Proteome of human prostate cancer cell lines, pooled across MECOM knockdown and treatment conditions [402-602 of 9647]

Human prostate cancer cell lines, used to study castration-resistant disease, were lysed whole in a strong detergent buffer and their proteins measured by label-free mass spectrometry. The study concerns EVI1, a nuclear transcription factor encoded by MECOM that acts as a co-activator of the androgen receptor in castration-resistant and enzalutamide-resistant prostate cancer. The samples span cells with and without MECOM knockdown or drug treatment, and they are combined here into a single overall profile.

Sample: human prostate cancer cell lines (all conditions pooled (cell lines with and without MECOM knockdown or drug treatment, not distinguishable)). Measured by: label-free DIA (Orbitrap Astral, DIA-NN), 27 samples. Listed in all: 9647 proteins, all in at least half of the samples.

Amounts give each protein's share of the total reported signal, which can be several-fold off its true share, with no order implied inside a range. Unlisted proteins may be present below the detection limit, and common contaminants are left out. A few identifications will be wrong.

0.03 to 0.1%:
• AARS1
• ACAT2
• ACTR2
• AHSA1
• ALDH18A1
• ALDH1A1
• ALDH9A1
• ANXA6
• ARPC3
• ASNS
• ATAD2B
• ATP2A2
• ATP5F1C
• ATP5F1D
• ATP5IF1
• ATP5ME
• BCAP31
• BSG
• BTF3L4
• BUB3
• BZW2
• CALU
• CAND1
• CAP1
• CBX3
• CCAR2
• CD9
• CDK1
• CLTA
• CNPY2
• COPA
• COX5B
• CRABP2
• CTTN
• CYB5A
• DAZAP1
• DCTPP1
• DDX17
• DEK
• DHX15
• DLAT
• DLD
• DLST
• ECI1
• EIF2S1
• EIF3B
• EIF3H
• EIF4A3
• EIF4G1
• ELAVL1
• EWSR1
• EZR
• FKBP2
• FLNB
• FUS
• FXR1
• GART
• GDI1
• GFPT1
• GMPS
• GSS
• GSTO1
• H1-10
• HADHB
• HMGB2
• HMGB3
• HNRNPAB
• HNRNPH3
• HSD17B4
• IARS1
• JPT1
• JPT2
• LGALS1
• LGALS3
• LRPPRC
• LUC7L2
• MAP4
• MARS1
• MTPN
• NDUFB10
• NIPSNAP1
• NOP56
• NOP58
• NUDC
• PDCD5
• PFDN2
• PGAM5
• PPM1G
• PRDX4
• PRMT1
• PRPF19
• PSAT1
• PSMA4
• PSMA6
• PSMB1
• PSMB2
• PSMB4
• PSMB6
• PSMC3
• PSMC5
• PSMC6
• PSME3
• PUF60
• RAD23B
• RALY
• RNPS1
• RPL38
• RTCB
• RUVBL2
• SAFB
• SARNP
• SCP2
• SDHB
• SERBP1
• SF3B3
• SFXN1
• SLIRP
• SNU13
• SORD
• SRSF6
• SSR1
• SSRP1
• STOML2
• SUPT16H
• SURF4
• TARDBP
• TCEA1
• TIMM13
• TMEM109
• TPT1
• TRA2B
• UBE2D3
• UBE2K
• UBE2V2
• UBQLN4
• UFM1
• UQCRC1
• UQCRC2
• UQCRFS1
• VARS1
• VDAC3
• VTA1
• XPO1
• YARS1
• YWHAB

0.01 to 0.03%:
• ACO2
• ACP1
• AIFM1
• ATP5F1EP2
• BDH1
• BTF3
• CBR1
• CDC37
• CPNE3
• CTSD
• DPYSL2
• EPS8L2
• ESD
• FKBP3
• HAS1
• HK1
• HK2
• HNRNPA3
• HP1BP3
• IPO5
• KPNA2
• MCUR1
• MRPL12
• NUDT21
• OLA1
• PABPN1
• PCMT1
• PFKM
• PNP
• PPP1CB
• PSIP1
• PSMA5
• PSMC2
• PSMD13
• RAB13
• RAB5C
• RBM3
• RBM8A
• RCC2
• RO60
• RSL1D1
• SEC22B
• SEPTIN11
• SEPTIN7
• SF1
• SSB
• TMED9
• TNPO1
• TPM3
• TXNL1
• UBE2L3
• UBE2V1
• UQCRB
• USP5
• WARS1
• WDR1